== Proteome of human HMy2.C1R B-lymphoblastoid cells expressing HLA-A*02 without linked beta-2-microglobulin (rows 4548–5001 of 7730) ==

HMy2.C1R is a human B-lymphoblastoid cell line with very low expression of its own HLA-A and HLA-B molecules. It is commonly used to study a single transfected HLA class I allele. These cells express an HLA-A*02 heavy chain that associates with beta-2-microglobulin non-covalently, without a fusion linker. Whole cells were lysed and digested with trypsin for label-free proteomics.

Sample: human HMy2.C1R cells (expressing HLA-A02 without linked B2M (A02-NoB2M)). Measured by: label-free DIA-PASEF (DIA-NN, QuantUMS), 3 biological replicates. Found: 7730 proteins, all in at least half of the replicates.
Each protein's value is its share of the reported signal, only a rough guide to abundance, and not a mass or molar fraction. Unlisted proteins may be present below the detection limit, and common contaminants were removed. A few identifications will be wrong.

symbol	accession	description	abundance (ppm)
POFUT2	Q9Y2G5	GDP-fucose protein O-fucosyltransferase 2	26
TAF10	Q12962	Transcription initiation factor TFIID subunit 10	26
MAPK8	P45983	Mitogen-activated protein kinase 8	26
PPFIBP2	Q8ND30	Liprin-beta-2	26
SPTLC2	O15270	Serine palmitoyltransferase 2	26
EEF2K	O00418	Eukaryotic elongation factor 2 kinase	26
PGGT1B	P53609	Geranylgeranyl transferase type-1 subunit beta	26
HDAC8	Q9BY41	Histone deacetylase 8	26
SAMD9L	Q8IVG5	Sterile alpha motif domain-containing protein 9-like	26
OPA3	Q9H6K4	Optic atrophy 3 protein	26
CENPN	Q96H22	Centromere protein N	25
MON1B	Q7L1V2	Vacuolar fusion protein MON1 homolog B	25
BIN2	Q9UBW5	Bridging integrator 2	25
MMAA	Q8IVH4	Methylmalonic aciduria type A protein, mitochondrial	25
C17orf75	Q9HAS0	Protein Njmu-R1	25
NOPCHAP1	Q8N5I9	NOP protein chaperone 1	25
ANKRD54	Q6NXT1	Ankyrin repeat domain-containing protein 54	25
PRPF18	Q99633	Pre-mRNA-splicing factor 18	25
GPATCH8	Q9UKJ3	G patch domain-containing protein 8	25
USP34	Q70CQ2	Ubiquitin carboxyl-terminal hydrolase 34	25
TTC19	Q6DKK2	Tetratricopeptide repeat protein 19, mitochondrial	25
PTP4A3	O75365	Protein tyrosine phosphatase type IVA 3	25
PASK	Q96RG2	PAS domain-containing serine/threonine-protein kinase	25
PANK2	Q9BZ23	Pantothenate kinase 2, mitochondrial	25
ERCC3	P19447	General transcription and DNA repair factor IIH helicase/translocase subunit XPB	25
PDLIM7	Q9NR12	PDZ and LIM domain protein 7	25
TMEM65	Q6PI78	Transmembrane protein 65	25
POLR3D	P05423	DNA-directed RNA polymerase III subunit RPC4	25
ERN1	O75460	Serine/threonine-protein kinase/endoribonuclease IRE1	25
TMEM161A	Q9NX61	Transmembrane protein 161A	25
STARD3NL	O95772	STARD3 N-terminal-like protein	25
SCLT1	Q96NL6	Sodium channel and clathrin linker 1	25
CC2D1B	Q5T0F9	Coiled-coil and C2 domain-containing protein 1B	25
PTPMT1	Q8WUK0	Phosphatidylglycerophosphatase and protein-tyrosine phosphatase 1	25
SP3	Q02447	Transcription factor Sp3	25
CCDC28B	Q9BUN5	Coiled-coil domain-containing protein 28B	25
TRIM41	Q8WV44	E3 ubiquitin-protein ligase TRIM41	25
HIP1	O00291	Huntingtin-interacting protein 1	25
ZMYND8	Q9ULU4	MYND-type zinc finger-containing chromatin reader ZMYND8	25
KLC2	Q9H0B6	Kinesin light chain 2	25
CCDC12	Q8WUD4	Coiled-coil domain-containing protein 12	25
C9orf78	Q9NZ63	Splicing factor C9orf78	25
MRPS18C	Q9Y3D5	Small ribosomal subunit protein bS18m	25
ZC3H13	Q5T200	Zinc finger CCCH domain-containing protein 13	25
KLHL36	Q8N4N3	Kelch-like protein 36	25
DENND1C	Q8IV53	DENN domain-containing protein 1C	25
NAA16	Q6N069	N-alpha-acetyltransferase 16, NatA auxiliary subunit	25
BPTF	Q12830	Nucleosome-remodeling factor subunit BPTF	25
FBXL20	Q96IG2	F-box/LRR-repeat protein 20	25
MRPL57	Q9BQC6	Large ribosomal subunit protein mL63	25
NECTIN1	Q15223	Nectin-1	25
MELTF	P08582	Melanotransferrin	25
ERC1	Q8IUD2	ELKS/Rab6-interacting/CAST family member 1	25
GALT	P07902	Galactose-1-phosphate uridylyltransferase	25
SCML2	Q9UQR0	Sex comb on midleg-like protein 2	25
TUBGCP4	Q9UGJ1	Gamma-tubulin complex component 4	25
RNF114	Q9Y508	E3 ubiquitin-protein ligase RNF114	25
ARFGEF1	Q9Y6D6	Brefeldin A-inhibited guanine nucleotide-exchange protein 1	25
HPS3	Q969F9	BLOC-2 complex member HPS3	25
ANKLE2	Q86XL3	Ankyrin repeat and LEM domain-containing protein 2	25
MYD88	Q99836	Myeloid differentiation primary response protein MyD88	25
CDC34	P49427	Ubiquitin-conjugating enzyme E2 R1	25
HECTD1	Q9ULT8	E3 ubiquitin-protein ligase HECTD1	25
SRCAP	Q6ZRS2	Helicase SRCAP	25
SFXN4	Q6P4A7	Sideroflexin-4	25
UBE2E2	Q96LR5	Ubiquitin-conjugating enzyme E2 E2	25
PHF3	Q92576	PHD finger protein 3	25
USP16	Q9Y5T5	Ubiquitin carboxyl-terminal hydrolase 16	25
BCAP29	Q9UHQ4	B-cell receptor-associated protein 29	25
CKS1B	P61024	Cyclin-dependent kinases regulatory subunit 1	25
PPP6R2	O75170	Serine/threonine-protein phosphatase 6 regulatory subunit 2	25
IPO13	O94829	Importin-13	25
COX18	Q8N8Q8	Cytochrome c oxidase assembly protein COX18, mitochondrial	25
PMF1	Q6P1K2	Polyamine-modulated factor 1	25
UNK	Q9C0B0	RING finger protein unkempt homolog	25
SIK2	Q9H0K1	Serine/threonine-protein kinase SIK2	25
SLC35E1	Q96K37	Solute carrier family 35 member E1	25
RNF25	Q96BH1	E3 ubiquitin-protein ligase RNF25	25
NCAPH2	Q6IBW4	Condensin-2 complex subunit H2	25
ACBD7	Q8N6N7	Acyl-CoA-binding domain-containing protein 7	25
DHPS	P49366	Deoxyhypusine synthase	25
KDM5A	P29375	Lysine-specific demethylase 5A	25
MEF2A	Q02078	Myocyte-specific enhancer factor 2A	25
MVB12A	Q96EY5	Multivesicular body subunit 12A	25
LIMK1	P53667	LIM domain kinase 1	25
ANKRD50	Q9ULJ7	Ankyrin repeat domain-containing protein 50	25
USP19	O94966	Ubiquitin carboxyl-terminal hydrolase 19	25
DNAJC6	O75061	Auxilin	25
VPS52	Q8N1B4	Vacuolar protein sorting-associated protein 52 homolog	25
ZNF800	Q2TB10	Zinc finger protein 800	25
LRRFIP2	Q9Y608	Leucine-rich repeat flightless-interacting protein 2	25
AVEN	Q9NQS1	Cell death regulator Aven	25
CHCHD1	Q96BP2	Small ribosomal subunit protein mS37	25
TOMM5	Q8N4H5	Mitochondrial import receptor subunit TOM5 homolog	25
TRIM14	Q14142	Tripartite motif-containing protein 14	25
WASH3P/WASH2P	C4AMC7	Putative WAS protein family homolog 3	25
PIGU	Q9H490	GPI-anchor transamidase component PIGU	25
MED27	Q6P2C8	Mediator of RNA polymerase II transcription subunit 27	25
MYADM	Q96S97	Myeloid-associated differentiation marker	25
CHAC2	Q8WUX2	Glutathione-specific gamma-glutamylcyclotransferase 2	24
RREB1	Q92766	Ras-responsive element-binding protein 1	24
MYL3	P08590	Myosin light chain 3	24
HAUS8	Q9BT25	HAUS augmin-like complex subunit 8	24
DPY30	Q9C005	Protein dpy-30 homolog	24
PLK1	P53350	Serine/threonine-protein kinase PLK1	24
ALKBH8	Q96BT7	tRNA (carboxymethyluridine(34)-5-O)-methyltransferase ALKBH8	24
AMFR	Q9UKV5	E3 ubiquitin-protein ligase AMFR	24
MOCS3	O95396	Adenylyltransferase and sulfurtransferase MOCS3	24
DOCK11	Q5JSL3	Dedicator of cytokinesis protein 11	24
CDC123	O75794	Translation initiation factor eIF2 assembly protein	24
CACTIN	Q8WUQ7	Splicing factor Cactin	24
TAF4	O00268	Transcription initiation factor TFIID subunit 4	24
RNF113A	O15541	E3 ubiquitin-protein ligase RNF113A	24
ELAC1	Q9H777	Zinc phosphodiesterase ELAC protein 1	24
CIP2A	Q8TCG1	Protein CIP2A	24
AGO3	Q9H9G7	Protein argonaute-3	24
IRF2BPL	Q9H1B7	Probable E3 ubiquitin-protein ligase IRF2BPL	24
CMSS1	Q9BQ75	Protein CMSS1	24
ZNF384	Q8TF68	Zinc finger protein 384	24
RXRA	P19793	Retinoic acid receptor RXR-alpha	24
MRPL32	Q9BYC8	Large ribosomal subunit protein bL32m	24
TMED3	Q9Y3Q3	Transmembrane emp24 domain-containing protein 3	24
SNX19	Q92543	Sorting nexin-19	24
FBXO4	Q9UKT5	F-box only protein 4	24
NACC1	Q96RE7	Nucleus accumbens-associated protein 1	24
CCNH	P51946	Cyclin-H	24
JUND	P17535	Transcription factor JunD	24
TMBIM6	P55061	Bax inhibitor 1	24
CTNNA1	P35221	Catenin alpha-1	24
WIPI1	Q5MNZ9	WD repeat domain phosphoinositide-interacting protein 1	24
AGO1	Q9UL18	Protein argonaute-1	24
GALNT7	Q86SF2	N-acetylgalactosaminyltransferase 7	24
CAMKK2	Q96RR4	Calcium/calmodulin-dependent protein kinase kinase 2	24
POLRMT	O00411	DNA-directed RNA polymerase, mitochondrial	24
FBXW11	Q9UKB1	F-box/WD repeat-containing protein 11	24
CUEDC2	Q9H467	CUE domain-containing protein 2	24
ZMYM2	Q9UBW7	Zinc finger MYM-type protein 2	24
ITPK1	Q13572	Inositol-tetrakisphosphate 1-kinase	24
LENG1	Q96BZ8	Leukocyte receptor cluster member 1	24
FHL1	Q13642	Four and a half LIM domains protein 1	24
TAF12	Q16514	Transcription initiation factor TFIID subunit 12	24
COA1	Q9GZY4	Cytochrome c oxidase assembly factor 1 homolog	24
BOLA3	Q53S33	BolA-like protein 3	24
TONSL	Q96HA7	Tonsoku-like protein	24
LAMTOR4	Q0VGL1	Ragulator complex protein LAMTOR4	24
MSANTD2	Q6P1R3	Myb/SANT-like DNA-binding domain-containing protein 2	24
CAPN2	P17655	Calpain-2 catalytic subunit	24
SUPT20H	Q8NEM7	Transcription factor SPT20 homolog	24
CSNK1G2	P78368	Casein kinase I isoform gamma-2	24
LMO7	Q8WWI1	LIM domain only protein 7	24
PDCL	Q13371	Phosducin-like protein	24
DHRS4	Q9BTZ2	Dehydrogenase/reductase SDR family member 4	24
FGFR1OP2	Q9NVK5	FGFR1 oncogene partner 2	24
RAB3A	P20336	Ras-related protein Rab-3A	24
MAZ	P56270	Myc-associated zinc finger protein	24
R3HDM4	Q96D70	R3H domain-containing protein 4	24
LDB1	Q86U70	LIM domain-binding protein 1	24
TBC1D22A	Q8WUA7	TBC1 domain family member 22A	24
STAU2	Q9NUL3	Double-stranded RNA-binding protein Staufen homolog 2	24
CCDC127	Q96BQ5	Coiled-coil domain-containing protein 127	24
IFIT5	Q13325	Interferon-induced protein with tetratricopeptide repeats 5	24
ERAL1	O75616	GTPase Era, mitochondrial	24
DUS1L	Q6P1R4	tRNA-dihydrouridine(16/17) synthase [NAD(P)(+)]-like	24
SLFN13	Q68D06	Schlafen family member 13	24
CINP	Q9BW66	Cyclin-dependent kinase 2-interacting protein	24
TMEM135	Q86UB9	Transmembrane protein 135	24
DENND10	Q8TCE6	DENN domain-containing protein 10	24
PI4K2B	Q8TCG2	Phosphatidylinositol 4-kinase type 2-beta	24
VEZF1	Q14119	Vascular endothelial zinc finger 1	24
YPEL5	P62699	Protein yippee-like 5	24
TJP2	Q9UDY2	Tight junction protein 2	24
NUCKS1	Q9H1E3	Nuclear ubiquitous casein and cyclin-dependent kinase substrate 1	24
VHL	P40337	von Hippel-Lindau disease tumor suppressor	24
SPTBN2	O15020	Spectrin beta chain, non-erythrocytic 2	24
NADK2	Q4G0N4	NAD kinase 2, mitochondrial	24
CRCP	O75575	DNA-directed RNA polymerase III subunit RPC9	24
MED24	O75448	Mediator of RNA polymerase II transcription subunit 24	24
SPATS2	Q86XZ4	Spermatogenesis-associated serine-rich protein 2	24
MYOF	Q9NZM1	Myoferlin	24
ATP13A2	Q9NQ11	Polyamine-transporting ATPase 13A2	24
MED9	Q9NWA0	Mediator of RNA polymerase II transcription subunit 9	24
VMA22	Q96NT0	Vacuolar ATPase assembly protein VMA22	24
MND1	Q9BWT6	Meiotic nuclear division protein 1 homolog	24
ODR4	Q5SWX8	Protein odr-4 homolog	24
LIMD2	Q9BT23	LIM domain-containing protein 2	23
HLA-DOA	P06340	HLA class II histocompatibility antigen, DO alpha chain	23
DHRS11	Q6UWP2	Dehydrogenase/reductase SDR family member 11	23
SEPHS2	Q99611	Selenide, water dikinase 2	23
RFT1	Q96AA3	Man(5)GlcNAc(2)-PP-dolichol translocation protein RFT1	23
SIRT6	Q8N6T7	NAD-dependent protein deacylase sirtuin-6	23
TOR3A	Q9H497	Torsin-3A	23
SLC25A30	Q5SVS4	Kidney mitochondrial carrier protein 1	23
PGPEP1	Q9NXJ5	Pyroglutamyl-peptidase 1	23
HAUS7	Q99871	HAUS augmin-like complex subunit 7	23
S1PR4	O95977	Sphingosine 1-phosphate receptor 4	23
SMAD4	Q13485	Mothers against decapentaplegic homolog 4	23
ZFTRAF1	P0DTL6	Zinc finger TRAF-type-containing protein 1	23
PTRH1	Q86Y79	Peptidyl-tRNA hydrolase	23
EEF1AKMT1	Q8WVE0	EEF1A lysine methyltransferase 1	23
SNX25	Q9H3E2	Sorting nexin-25	23
ZBED1	O96006	E3 SUMO-protein ligase ZBED1	23
B3GALNT2	Q8NCR0	UDP-GalNAc:beta-1,3-N-acetylgalactosaminyltransferase 2	23
KRAS	P01116	GTPase KRas	23
AKAP13	Q12802	A-kinase anchor protein 13	23
SMAD2	Q15796	Mothers against decapentaplegic homolog 2	23
ZNF451	Q9Y4E5	E3 SUMO-protein ligase ZNF451	23
CDK2AP1	O14519	Cyclin-dependent kinase 2-associated protein 1	23
MBLAC2	Q68D91	Acyl-coenzyme A thioesterase MBLAC2	23
KMT5C	Q86Y97	Histone-lysine N-methyltransferase KMT5C	23
CLDND1	Q9NY35	Claudin domain-containing protein 1	23
PHF8	Q9UPP1	Histone lysine demethylase PHF8	23
GSE1	Q14687	Genetic suppressor element 1	23
MORC2	Q9Y6X9	ATPase MORC2	23
SYK	P43405	Tyrosine-protein kinase SYK	23
POF1B	Q8WVV4	Protein POF1B	23
HAAO	P46952	3-hydroxyanthranilate 3,4-dioxygenase	23
PIKFYVE	Q9Y2I7	1-phosphatidylinositol 3-phosphate 5-kinase	23
ENAH	Q8N8S7	Protein enabled homolog	23
DECR2	Q9NUI1	Peroxisomal 2,4-dienoyl-CoA reductase [(3E)-enoyl-CoA-producing]	23
POLR1F	Q3B726	DNA-directed RNA polymerase I subunit RPA43	23
TAPT1	Q6NXT6	Transmembrane anterior posterior transformation protein 1 homolog	23
ANLN	Q9NQW6	Anillin	23
TMCC3	Q9ULS5	Transmembrane and coiled-coil domain protein 3	23
IFT46	Q9NQC8	Intraflagellar transport protein 46 homolog	23
FTSJ1	Q9UET6	tRNA (cytidine(32)/guanosine(34)-2'-O)-methyltransferase	23
DUSP23	Q9BVJ7	Dual specificity protein phosphatase 23	23
RABL2A/RABL2B	Q9UBK7	Rab-like protein 2A	23
RIPOR1	Q6ZS17	Rho family-interacting cell polarization regulator 1	23
TRIM24	O15164	Transcription intermediary factor 1-alpha	23
RETREG2	Q8NC44	Reticulophagy regulator 2	23
FSAF1	Q8NDD1	40S small subunit processome assembly factor 1	23
FBXO30	Q8TB52	F-box only protein 30	23
EGLN1	Q9GZT9	Egl nine homolog 1	23
KMT2D	O14686	Histone-lysine N-methyltransferase 2D	23
LEF1	Q9UJU2	Lymphoid enhancer-binding factor 1	23
NDUFS4	O43181	NADH dehydrogenase [ubiquinone] iron-sulfur protein 4, mitochondrial	23
MTMR12	Q9C0I1	Myotubularin-related protein 12	23
RB1	P06400	Retinoblastoma-associated protein	23
RMND5A	Q9H871	E3 ubiquitin-protein transferase RMND5A	23
WDR59	Q6PJI9	GATOR2 complex protein WDR59	23
MED11	Q9P086	Mediator of RNA polymerase II transcription subunit 11	23
EVI5L	Q96CN4	EVI5-like protein	23
BCR	P11274	Breakpoint cluster region protein	23
CRYL1	Q9Y2S2	Lambda-crystallin homolog	23
KLF13	Q9Y2Y9	Krueppel-like factor 13	23
ZBTB7A	O95365	Zinc finger and BTB domain-containing protein 7A	23
ALDH1L2	Q3SY69	Mitochondrial 10-formyltetrahydrofolate dehydrogenase	23
DLGAP5	Q15398	Disks large-associated protein 5	23
ZNF281	Q9Y2X9	Zinc finger protein 281	23
ZMIZ1	Q9ULJ6	Zinc finger MIZ domain-containing protein 1	23
NLRC3	Q7RTR2	NLR family CARD domain-containing protein 3	23
RAB23	Q9ULC3	Ras-related protein Rab-23	23
SIRT5	Q9NXA8	NAD-dependent protein deacylase sirtuin-5, mitochondrial	23
LSR	Q86X29	Lipolysis-stimulated lipoprotein receptor	23
AP5Z1	O43299	AP-5 complex subunit zeta-1	23
LRRC8C	Q8TDW0	Volume-regulated anion channel subunit LRRC8C	23
FAM120B	Q96EK7	Constitutive coactivator of peroxisome proliferator-activated receptor gamma	23
PAK1	Q13153	Serine/threonine-protein kinase PAK 1	23
HSPA13	P48723	Heat shock 70 kDa protein 13	23
HMGN2	P05204	Non-histone chromosomal protein HMG-17	23
METTL21A	Q8WXB1	Protein N-lysine methyltransferase METTL21A	23
ALG11	Q2TAA5	GDP-Man:Man(3)GlcNAc(2)-PP-Dol alpha-1,2-mannosyltransferase	23
BAP1	Q92560	Ubiquitin carboxyl-terminal hydrolase BAP1	23
MED15	Q96RN5	Mediator of RNA polymerase II transcription subunit 15	23
ELOVL5	Q9NYP7	Very long chain fatty acid elongase 5	23
PPIP5K1	Q6PFW1	Inositol hexakisphosphate and diphosphoinositol-pentakisphosphate kinase 1	23
SCAF1	Q9H7N4	Splicing factor, arginine/serine-rich 19	23
TP53	P04637	Cellular tumor antigen p53	23
SLMAP	Q14BN4	Sarcolemmal membrane-associated protein	23
IFT81	Q8WYA0	Intraflagellar transport protein 81 homolog	22
JAK1	P23458	Tyrosine-protein kinase JAK1	22
PIK3R2	O00459	Phosphatidylinositol 3-kinase regulatory subunit beta	22
BPGM	P07738	Bisphosphoglycerate mutase	22
STXBP6	Q8NFX7	Syntaxin-binding protein 6	22
WDR76	Q9H967	WD repeat-containing protein 76	22
DRAM2	Q6UX65	DNA damage-regulated autophagy modulator protein 2	22
TCF20	Q9UGU0	Transcription factor 20	22
LRRK1	Q38SD2	Leucine-rich repeat serine/threonine-protein kinase 1	22
ENGASE	Q8NFI3	Cytosolic endo-beta-N-acetylglucosaminidase	22
DENND1A	Q8TEH3	DENN domain-containing protein 1A	22
MT1M/MT2A/MT1E/…	Q8N339	Metallothionein-1M	22
CEP131	Q9UPN4	Centrosomal protein of 131 kDa	22
ARFIP2	P53365	Arfaptin-2	22
NPRL2	Q8WTW4	GATOR1 complex protein NPRL2	22
EPB41L4B	Q9H329	Band 4.1-like protein 4B	22
ARB2A	Q8WUF8	Cotranscriptional regulator ARB2A	22
SLC25A42	Q86VD7	Mitochondrial coenzyme A transporter SLC25A42	22
TXNRD2	Q9NNW7	Thioredoxin reductase 2, mitochondrial	22
NIPA1	Q7RTP0	Magnesium transporter NIPA1	22
ZNF324	O75467	Zinc finger protein 324A	22
BCAR1	P56945	Breast cancer anti-estrogen resistance protein 1	22
LZTFL1	Q9NQ48	Leucine zipper transcription factor-like protein 1	22
ARHGAP30	Q7Z6I6	Rho GTPase-activating protein 30	22
RAPGEF1	Q13905	Rap guanine nucleotide exchange factor 1	22
MADD	Q8WXG6	MAP kinase-activating death domain protein	22
STARD5	Q9NSY2	StAR-related lipid transfer protein 5	22
COPS7A	Q9UBW8	COP9 signalosome complex subunit 7a	22
WRAP73	Q9P2S5	WD repeat-containing protein WRAP73	22
GOLPH3L	Q9H4A5	Golgi phosphoprotein 3-like	22
RAF1	P04049	RAF proto-oncogene serine/threonine-protein kinase	22
ABAT	P80404	4-aminobutyrate aminotransferase, mitochondrial	22
MTIF3	Q9H2K0	Translation initiation factor IF-3, mitochondrial	22
OAS1	P00973	2'-5'-oligoadenylate synthase 1	22
TRIQK	Q629K1	Triple QxxK/R motif-containing protein	22
GALNT14	Q96FL9	Polypeptide N-acetylgalactosaminyltransferase 14	22
GFM2	Q969S9	Ribosome-releasing factor 2, mitochondrial	22
TSSC4	Q9Y5U2	U5 small nuclear ribonucleoprotein TSSC4	22
MTERF3	Q96E29	Transcription termination factor 3, mitochondrial	22
WRAP53	Q9BUR4	Telomerase Cajal body protein 1	22
INTS10	Q9NVR2	Integrator complex subunit 10	22
COQ6	Q9Y2Z9	Ubiquinone biosynthesis monooxygenase COQ6, mitochondrial	22
HPCAL4	Q9UM19	Hippocalcin-like protein 4	22
SLC25A22	Q9H936	Mitochondrial glutamate carrier 1	22
PPP1R16B	Q96T49	Protein phosphatase 1 regulatory inhibitor subunit 16B	22
MUL1	Q969V5	Mitochondrial ubiquitin ligase activator of NFKB 1	22
PCGF5	Q86SE9	Polycomb group RING finger protein 5	22
KHDC4	Q7Z7F0	KH homology domain-containing protein 4	22
SRR	Q9GZT4	Serine racemase	22
MAD2L2	Q9UI95	Mitotic spindle assembly checkpoint protein MAD2B	22
YEATS4	O95619	YEATS domain-containing protein 4	22
CFAP36	Q96G28	Cilia- and flagella-associated protein 36	22
RAP2A	P10114	Ras-related protein Rap-2a	22
PTPN13	Q12923	Tyrosine-protein phosphatase non-receptor type 13	22
LAGE3	Q14657	EKC/KEOPS complex subunit LAGE3	22
TTC12	Q9H892	Tetratricopeptide repeat protein 12	22
FOXP4	Q8IVH2	Forkhead box protein P4	22
TIMMDC1	Q9NPL8	Complex I assembly factor TIMMDC1, mitochondrial	22
TYW1	Q9NV66	S-adenosyl-L-methionine-dependent tRNA 4-demethylwyosine synthase TYW1	22
ZFP36L1	Q07352	mRNA decay activator protein ZFP36L1	22
MRPL42	Q9Y6G3	Large ribosomal subunit protein mL42	22
LRRC14	Q15048	Leucine-rich repeat-containing protein 14	22
GAN	Q9H2C0	Gigaxonin	22
SHKBP1	Q8TBC3	SH3KBP1-binding protein 1	22
CMIP	Q8IY22	C-Maf-inducing protein	22
GGACT	Q9BVM4	Gamma-glutamylaminecyclotransferase	22
SFXN2	Q96NB2	Sideroflexin-2	22
CDK16	Q00536	Cyclin-dependent kinase 16	22
DENND4A	Q7Z401	C-myc promoter-binding protein	22
RALBP1	Q15311	RalA-binding protein 1	22
TMEM259	Q4ZIN3	Membralin	22
SMG1	Q96Q15	Serine/threonine-protein kinase SMG1	22
NFATC1	O95644	Nuclear factor of activated T-cells, cytoplasmic 1	22
FAR1	Q8WVX9	Fatty acyl-CoA reductase 1	22
ING4	Q9UNL4	Inhibitor of growth protein 4	22
ZC3H7A	Q8IWR0	Zinc finger CCCH domain-containing protein 7A	22
TPX2	Q9ULW0	Targeting protein for Xklp2	22
SMARCAL1	Q9NZC9	SWI/SNF-related matrix-associated actin-dependent regulator of chromatin subfamily A-like protein 1	22
RAB33B	Q9H082	Ras-related protein Rab-33B	22
XPC	Q01831	DNA repair protein complementing XP-C cells	22
NFKBIB	Q15653	NF-kappa-B inhibitor beta	22
UNC119B	A6NIH7	Protein unc-119 homolog B	22
RRP36	Q96EU6	Ribosomal RNA processing protein 36 homolog	22
AGAP2	Q99490	Arf-GAP with GTPase, ANK repeat and PH domain-containing protein 2	22
INCENP	Q9NQS7	Inner centromere protein	22
SLC35F6	Q8N357	Solute carrier family 35 member F6	22
DNAJB4	Q9UDY4	DnaJ homolog subfamily B member 4	22
DESI1	Q6ICB0	Desumoylating isopeptidase 1	22
MSRB2	Q9Y3D2	Methionine-R-sulfoxide reductase B2, mitochondrial	22
TACC1	O75410	Transforming acidic coiled-coil-containing protein 1	22
TBPL1	P62380	TATA box-binding protein-like 1	22
PTEN	P60484	Phosphatidylinositol 3,4,5-trisphosphate 3-phosphatase and dual-specificity protein phosphatase PTEN	22
WDR37	Q9Y2I8	WD repeat-containing protein 37	22
NBEAL2	Q6ZNJ1	Neurobeachin-like protein 2	22
ROMO1	P60602	Reactive oxygen species modulator 1	22
TANC1	Q9C0D5	Protein TANC1	22
MAPK12	P53778	Mitogen-activated protein kinase 12	22
MAP4K1	Q92918	Mitogen-activated protein kinase kinase kinase kinase 1	22
RANBP9	Q96S59	Ran-binding protein 9	21
TPD52L1	Q16890	Tumor protein D53	21
DHX34	Q14147	Probable ATP-dependent RNA helicase DHX34	21
ANKRD52	Q8NB46	Serine/threonine-protein phosphatase 6 regulatory ankyrin repeat subunit C	21
TBC1D10C	Q8IV04	Carabin	21
SLBP	Q14493	Histone RNA hairpin-binding protein	21
SFXN3	Q9BWM7	Sideroflexin-3	21
TMEM201	Q5SNT2	Transmembrane protein 201	21
RCCD1	A6NED2	RCC1 domain-containing protein 1	21
UBE2S	Q16763	Ubiquitin-conjugating enzyme E2 S	21
PALLD	Q8WX93	Palladin	21
PTDSS2	Q9BVG9	Phosphatidylserine synthase 2	21
SELENOS	Q9BQE4	Selenoprotein S	21
INTS12	Q96CB8	Integrator complex subunit 12	21
RELCH	Q9P260	RAB11-binding protein RELCH	21
ELP4	Q96EB1	Elongator complex protein 4	21
PAN2	Q504Q3	PAN2-PAN3 deadenylation complex catalytic subunit PAN2	21
NT5DC3	Q86UY8	5'-nucleotidase domain-containing protein 3	21
LIPE	Q05469	Hormone-sensitive lipase	21
APBA3	O96018	Amyloid-beta A4 precursor protein-binding family A member 3	21
VPS41	P49754	Vacuolar protein sorting-associated protein 41 homolog	21
ZEB1	P37275	Zinc finger E-box-binding homeobox 1	21
GPATCH11	Q8N954	G patch domain-containing protein 11	21
ZSWIM8	A7E2V4	Zinc finger SWIM domain-containing protein 8	21
CALCOCO1	Q9P1Z2	Calcium-binding and coiled-coil domain-containing protein 1	21
SAMD1	Q6SPF0	Sterile alpha motif domain-containing protein 1	21
CIB1	Q99828	Calcium and integrin-binding protein 1	21
PRORP	O15091	Mitochondrial ribonuclease P catalytic subunit	21
TM6SF1	Q9BZW5	Transmembrane 6 superfamily member 1	21
PEX26	Q7Z412	Peroxisome assembly protein 26	21
ERVK3-1	B3KNS4	Endogenous retrovirus group K3 member 1	21
MAPK6	Q16659	Mitogen-activated protein kinase 6	21
ANKRD27	Q96NW4	Ankyrin repeat domain-containing protein 27	21
RAD1	O60671	Cell cycle checkpoint protein RAD1	21
NKIRAS2	Q9NYR9	NF-kappa-B inhibitor-interacting Ras-like protein 2	21
SIRT2	Q8IXJ6	NAD-dependent protein deacetylase sirtuin-2	21
HAUS4	Q9H6D7	HAUS augmin-like complex subunit 4	21
GGA3	Q9NZ52	ADP-ribosylation factor-binding protein GGA3	21
SULT1A1	P50225	Sulfotransferase 1A1	21
RMI2	Q96E14	RecQ-mediated genome instability protein 2	21
POLR3E	Q9NVU0	DNA-directed RNA polymerase III subunit RPC5	21
UST	Q9Y2C2	Uronyl 2-sulfotransferase	21
HSDL1	Q3SXM5	Inactive hydroxysteroid dehydrogenase-like protein 1	21
WDCP	Q9H6R7	WD repeat and coiled-coil-containing protein	21
POLG	P54098	DNA polymerase subunit gamma-1	21
FANCD2	Q9BXW9	Fanconi anemia group D2 protein	21
FN1	P02751	Fibronectin	21
NFIC	P08651	Nuclear factor 1 C-type	21
CPTP	Q5TA50	Ceramide-1-phosphate transfer protein	21
FER	P16591	Tyrosine-protein kinase Fer	21
ZCCHC4	Q9H5U6	rRNA N(6)-adenosine-methyltransferase ZCCHC4	21
NME7	Q9Y5B8	Nucleoside diphosphate kinase homolog 7	21
CDKN1B	P46527	Cyclin-dependent kinase inhibitor 1B	21
MTX3	Q5HYI7	Metaxin-3	21
PTPN23	Q9H3S7	Tyrosine-protein phosphatase non-receptor type 23	21
SPICE1	Q8N0Z3	Spindle and centriole-associated protein 1	21
GSDMD	P57764	Gasdermin-D	21
DAXX	Q9UER7	Death domain-associated protein 6	21
ETNK1	Q9HBU6	Ethanolamine kinase 1	21
TJAP1	Q5JTD0	Tight junction-associated protein 1	21
TGIF2LX	Q8IUE1	Homeobox protein TGIF2LX	21
PIP5K1A	Q99755	Phosphatidylinositol 4-phosphate 5-kinase type-1 alpha	21
AP4S1	Q9Y587	AP-4 complex subunit sigma-1	21
MVP	Q14764	Major vault protein	21
DNAJC21	Q5F1R6	DnaJ homolog subfamily C member 21	21
FAM210A	Q96ND0	Protein FAM210A	21
CHD2	O14647	Chromodomain-helicase-DNA-binding protein 2	21
SAP30	O75446	Histone deacetylase complex subunit SAP30	21
RAC3	P60763	Ras-related C3 botulinum toxin substrate 3	21
CTDSPL2	Q05D32	CTD small phosphatase-like protein 2	21
TSEN34	Q9BSV6	tRNA-splicing endonuclease subunit Sen34	21
SLC25A20	O43772	Mitochondrial carnitine/acylcarnitine carrier protein	21
ING2	Q9H160	Inhibitor of growth protein 2	21
RAB43	Q86YS6	Ras-related protein Rab-43	21
ACTMAP	Q5BKX5	Actin maturation protease	21
PLIN2	Q99541	Perilipin-2	21
PLOD2	O00469	Procollagen-lysine,2-oxoglutarate 5-dioxygenase 2	21
HECW2	Q9P2P5	E3 ubiquitin-protein ligase HECW2	21
DCAF1	Q9Y4B6	DDB1- and CUL4-associated factor 1	21
PSMC3IP	Q9P2W1	Homologous-pairing protein 2 homolog	21
POLR3B	Q9NW08	DNA-directed RNA polymerase III subunit RPC2	21
VPS37A	Q8NEZ2	Vacuolar protein sorting-associated protein 37A	21
NRBF2	Q96F24	Nuclear receptor-binding factor 2	21
DCAF11	Q8TEB1	DDB1- and CUL4-associated factor 11	21
NR2C2AP	Q86WQ0	Nuclear receptor 2C2-associated protein	21
GXYLT1	Q4G148	Glucoside xylosyltransferase 1	21
NEPRO	Q6NW34	Nucleolus and neural progenitor protein	21